Title: Proteins enriched by the PL8 pyridoxal probe from Escherichia coli K12 ΔpdxJ

E. coli K12 ΔpdxJ lacks pyridoxine 5'-phosphate synthase and relies on external vitamin B6 for the cofactor pyridoxal 5'-phosphate (PLP). Live cells were labelled with PL8, a clickable pyridoxal analogue that cells convert into a PLP mimic. Bound proteins were fixed by reduction, tagged with biotin, enriched on avidin and compared against a DMSO-treated control.

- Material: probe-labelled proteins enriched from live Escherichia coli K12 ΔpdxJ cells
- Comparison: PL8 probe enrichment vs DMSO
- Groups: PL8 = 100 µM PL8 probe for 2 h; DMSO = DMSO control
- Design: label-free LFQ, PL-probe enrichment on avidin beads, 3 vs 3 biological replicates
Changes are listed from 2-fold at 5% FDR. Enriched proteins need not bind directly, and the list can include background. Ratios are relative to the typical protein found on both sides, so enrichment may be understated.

Of 1056 proteins compared, 82 were enriched.

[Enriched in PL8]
{"gene": "yggS", "protein name": "Pyridoxal phosphate homeostasis protein", "factor": "340-fold", "consistent replicates": "3/3"}
{"gene": "manX", "protein name": "PTS system mannose-specific EIIAB component", "factor": "87-fold", "consistent replicates": "3/3"}
{"gene": "ldcC", "protein name": "Constitutive lysine decarboxylase", "factor": "48-fold", "consistent replicates": "3/3"}
{"gene": "ppiD", "protein name": "Periplasmic chaperone PpiD", "factor": "27-fold", "consistent replicates": "3/3"}
{"gene": "selA", "protein name": "L-seryl-tRNA(Sec) selenium transferase", "factor": "27-fold", "consistent replicates": "3/3"}
{"gene": "cysM", "protein name": "Cysteine synthase B", "factor": "15-fold", "consistent replicates": "3/3"}
{"gene": "ilvH", "protein name": "Acetolactate synthase isozyme 3 small subunit", "factor": "13-fold", "consistent replicates": "3/3"}
{"gene": "hisI", "protein name": "Histidine biosynthesis bifunctional protein HisIE", "factor": "12-fold", "consistent replicates": "3/3"}
{"gene": "nrdA", "protein name": "Ribonucleoside-diphosphate reductase 1 subunit alpha", "factor": "11-fold", "consistent replicates": "3/3"}
{"gene": "speA", "protein name": "Biosynthetic arginine decarboxylase", "factor": "9.8-fold", "consistent replicates": "3/3"}
{"gene": "folX", "protein name": "Dihydroneopterin triphosphate 2'-epimerase", "factor": "9.8-fold", "consistent replicates": "3/3"}
{"gene": "apt", "protein name": "Adenine phosphoribosyltransferase", "factor": "8.8-fold", "consistent replicates": "3/3"}
{"gene": "pfkB", "protein name": "ATP-dependent 6-phosphofructokinase isozyme 2", "factor": "7.2-fold", "consistent replicates": "3/3"}
{"gene": "metB", "protein name": "Cystathionine gamma-synthase", "factor": "6.8-fold", "consistent replicates": "3/3"}
{"gene": "yajQ", "protein name": "Nucleotide-binding protein YajQ", "factor": "6.5-fold", "consistent replicates": "3/3"}
{"gene": "dut", "protein name": "Deoxyuridine 5'-triphosphate nucleotidohydrolase", "factor": "6.2-fold", "consistent replicates": "3/3"}
{"gene": "fabG", "protein name": "3-oxoacyl-[acyl-carrier-protein] reductase FabG", "factor": "6-fold", "consistent replicates": "3/3"}
{"gene": "alr", "protein name": "Alanine racemase, biosynthetic", "factor": "5.9-fold", "consistent replicates": "3/3"}
{"gene": "metC", "protein name": "Cystathionine beta-lyase MetC", "factor": "5.4-fold", "consistent replicates": "3/3"}
{"gene": "coaBC", "protein name": "Coenzyme A biosynthesis bifunctional protein CoaBC", "factor": "4.9-fold", "consistent replicates": "3/3"}
{"gene": "tyrA", "protein name": "T-protein", "factor": "4.9-fold", "consistent replicates": "3/3"}
{"gene": "sbmC", "protein name": "DNA gyrase inhibitor", "factor": "4.7-fold", "consistent replicates": "3/3"}
{"gene": "cadA", "protein name": "Inducible lysine decarboxylase", "factor": "4.6-fold", "consistent replicates": "3/3"}
{"gene": "glyA", "protein name": "Serine hydroxymethyltransferase", "factor": "4.4-fold", "consistent replicates": "3/3"}
{"gene": "gpmA", "protein name": "2,3-bisphosphoglycerate-dependent phosphoglycerate mutase", "factor": "3.9-fold", "consistent replicates": "3/3"}
{"gene": "icd", "protein name": "Isocitrate dehydrogenase [NADP]", "factor": "3.7-fold", "consistent replicates": "3/3"}
{"gene": "trpB", "protein name": "Tryptophan synthase beta chain", "factor": "3.7-fold", "consistent replicates": "3/3"}
{"gene": "folE", "protein name": "GTP cyclohydrolase 1", "factor": "3.6-fold", "consistent replicates": "3/3"}
{"gene": "cysH", "protein name": "Phosphoadenosine 5'-phosphosulfate reductase", "factor": "3.6-fold", "consistent replicates": "3/3"}
{"gene": "folC", "protein name": "Dihydrofolate synthase/folylpolyglutamate synthase", "factor": "3.2-fold", "consistent replicates": "3/3"}
{"gene": "yqjD", "protein name": "Uncharacterized protein YqjD", "factor": "3.2-fold", "consistent replicates": "3/3"}
{"gene": "ydgH", "protein name": "Protein YdgH", "factor": "3.1-fold", "consistent replicates": "3/3"}
{"gene": "argI", "protein name": "Ornithine carbamoyltransferase subunit I", "factor": "3.1-fold", "consistent replicates": "3/3"}
{"gene": "pyrD", "protein name": "Dihydroorotate dehydrogenase (quinone)", "factor": "3-fold", "consistent replicates": "3/3"}
{"gene": "ssb", "protein name": "Single-stranded DNA-binding protein", "factor": "3-fold", "consistent replicates": "3/3"}
{"gene": "argF", "protein name": "Ornithine carbamoyltransferase subunit F", "factor": "2.9-fold", "consistent replicates": "3/3"}
{"gene": "nnr", "protein name": "Bifunctional NAD(P)H-hydrate repair enzyme Nnr", "factor": "2.8-fold", "consistent replicates": "3/3"}
{"gene": "gloC", "protein name": "Hydroxyacylglutathione hydrolase GloC", "factor": "2.8-fold", "consistent replicates": "3/3"}
{"gene": "glgC", "protein name": "Glucose-1-phosphate adenylyltransferase", "factor": "2.7-fold", "consistent replicates": "3/3"}
{"gene": "glmM", "protein name": "Phosphoglucosamine mutase", "factor": "2.7-fold", "consistent replicates": "3/3"}
{"gene": "lysA", "protein name": "Diaminopimelate decarboxylase", "factor": "2.7-fold", "consistent replicates": "3/3"}
{"gene": "wecE", "protein name": "dTDP-4-amino-4,6-dideoxygalactose transaminase", "factor": "2.7-fold", "consistent replicates": "3/3"}
{"gene": "sucB", "protein name": "Dihydrolipoyllysine-residue succinyltransferase component of 2-oxoglutarate dehydrogenase complex", "factor": "2.6-fold", "consistent replicates": "3/3"}
{"gene": "bioD2", "protein name": "ATP-dependent dethiobiotin synthetase BioD 2", "factor": "2.5-fold", "consistent replicates": "3/3"}
{"gene": "tdh", "protein name": "L-threonine 3-dehydrogenase", "factor": "2.5-fold", "consistent replicates": "3/3"}
{"gene": "murF", "protein name": "UDP-N-acetylmuramoyl-tripeptide--D-alanyl-D-alanine ligase", "factor": "2.5-fold", "consistent replicates": "3/3"}
{"gene": "purM", "protein name": "Phosphoribosylformylglycinamidine cyclo-ligase", "factor": "2.5-fold", "consistent replicates": "3/3"}
{"gene": "ftsZ", "protein name": "Cell division protein FtsZ", "factor": "2.4-fold", "consistent replicates": "3/3"}
{"gene": "aroA", "protein name": "3-phosphoshikimate 1-carboxyvinyltransferase", "factor": "2.4-fold", "consistent replicates": "3/3"}
{"gene": "moeA", "protein name": "Molybdopterin molybdenumtransferase", "factor": "2.4-fold", "consistent replicates": "3/3"}
{"gene": "otsA", "protein name": "Trehalose-6-phosphate synthase", "factor": "2.4-fold", "consistent replicates": "3/3"}
{"gene": "mlaC", "protein name": "Intermembrane phospholipid transport system binding protein MlaC", "factor": "2.4-fold", "consistent replicates": "3/3"}
{"gene": "glmU", "protein name": "Bifunctional protein GlmU", "factor": "2.4-fold", "consistent replicates": "3/3"}
{"gene": "nfsA", "protein name": "Oxygen-insensitive NADPH nitroreductase", "factor": "2.4-fold", "consistent replicates": "3/3"}
{"gene": "rpsC", "protein name": "Small ribosomal subunit protein uS3", "factor": "2.3-fold", "consistent replicates": "3/3"}
{"gene": "upp", "protein name": "Uracil phosphoribosyltransferase", "factor": "2.3-fold", "consistent replicates": "3/3"}
{"gene": "tnaA", "protein name": "Tryptophanase", "factor": "2.3-fold", "consistent replicates": "3/3"}
{"gene": "purE", "protein name": "N5-carboxyaminoimidazole ribonucleotide mutase", "factor": "2.3-fold", "consistent replicates": "3/3"}
{"gene": "nusA", "protein name": "Transcription termination/antitermination protein NusA", "factor": "2.3-fold", "consistent replicates": "3/3"}
{"gene": "osmC", "protein name": "Peroxiredoxin OsmC", "factor": "2.2-fold", "consistent replicates": "3/3"}
{"gene": "cysP", "protein name": "Thiosulfate-binding protein", "factor": "2.2-fold", "consistent replicates": "3/3"}
{"gene": "rsd", "protein name": "Regulator of sigma D", "factor": "2.2-fold", "consistent replicates": "3/3"}
{"gene": "aspC", "protein name": "Aspartate aminotransferase", "factor": "2.2-fold", "consistent replicates": "3/3"}
{"gene": "tyrB", "protein name": "Aromatic-amino-acid aminotransferase", "factor": "2.2-fold", "consistent replicates": "3/3"}
{"gene": "yniA", "protein name": "Probable ketoamine kinase YniA", "factor": "2.2-fold", "consistent replicates": "3/3"}
{"gene": "yncE", "protein name": "Uncharacterized protein YncE", "factor": "2.2-fold", "consistent replicates": "3/3"}
{"gene": "trpE", "protein name": "Anthranilate synthase component 1", "factor": "2.1-fold", "consistent replicates": "3/3"}
{"gene": "tig", "protein name": "Trigger factor", "factor": "2.1-fold", "consistent replicates": "3/3"}
{"gene": "lsrF", "protein name": "3-hydroxy-5-phosphonooxypentane-2,4-dione thiolase", "factor": "2-fold", "consistent replicates": "3/3"}
{"gene": "dps", "protein name": "DNA protection during starvation protein", "factor": "2-fold", "consistent replicates": "3/3"}
{"gene": "gmhA", "protein name": "Phosphoheptose isomerase", "factor": "2-fold", "consistent replicates": "3/3"}
{"gene": "maeB", "protein name": "NADP-dependent malic enzyme", "factor": "2-fold", "consistent replicates": "3/3"}

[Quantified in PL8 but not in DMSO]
{"gene": "wbbJ", "protein name": "Putative lipopolysaccharide biosynthesis O-acetyl transferase WbbJ", "replicates detected": "3/3"}
{"gene": "zapB", "protein name": "Cell division protein ZapB", "replicates detected": "3/3"}
{"gene": "murR", "protein name": "HTH-type transcriptional regulator MurR", "replicates detected": "3/3"}
{"gene": "adiA", "protein name": "Biodegradative arginine decarboxylase", "replicates detected": "3/3"}
{"gene": "coaE", "protein name": "Dephospho-CoA kinase", "replicates detected": "3/3"}
{"gene": "aas", "protein name": "Bifunctional protein Aas", "replicates detected": "3/3"}
{"gene": "yijO", "protein name": "Uncharacterized HTH-type transcriptional regulator YijO", "replicates detected": "3/3"}
{"gene": "rcsB", "protein name": "Transcriptional regulatory protein RcsB", "replicates detected": "3/3"}
{"gene": "lepB", "protein name": "Signal peptidase I", "replicates detected": "3/3"}
{"gene": "mrcB", "protein name": "Penicillin-binding protein 1B", "replicates detected": "3/3"}

YggS tops the list, followed by a mix of PLP enzymes (LdcC, SelA, CysM, arginine decarboxylase SpeA, MetB, MetC, alanine racemase) and proteins with no known PLP link that bind strongly, notably ManX and PpiD. Proteins found only with the probe, including transcriptional regulators, may be background.